CG9798 – Elongation of very long chain fatty acids protein in Drosophila melanogaster

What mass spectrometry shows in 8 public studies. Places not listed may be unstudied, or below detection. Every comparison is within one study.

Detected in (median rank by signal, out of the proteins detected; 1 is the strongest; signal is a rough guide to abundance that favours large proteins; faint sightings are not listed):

- S2R+ cells; no. 1700 of 4200 (1 study)
- head; no. 3300 of 5300 (3 studies, 1800 to 4200)
- testis; no. 3500 of 5700 (1 study)

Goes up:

- heterozygous dilp1 mutation vs mtDNA mutator alone [whole third instar Drosophila melanogaster larvae]: 1.7-fold (n=4)

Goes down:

- 0 h RPF vs -4 h RPF [midguts of w1118 Drosophila melanogaster animals]: 1.7-fold (n=4)
- Fl(2)d knockdown vs lacZ control knockdown [Drosophila S2R+ cells]: 2.1-fold (n=4)
- Virilizer knockdown vs lacZ control knockdown [Drosophila S2R+ cells]: 1.7-fold (n=4)

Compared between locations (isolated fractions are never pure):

- jump muscle vs flight muscle [Drosophila melanogaster]: 2.1-fold lower (n=2)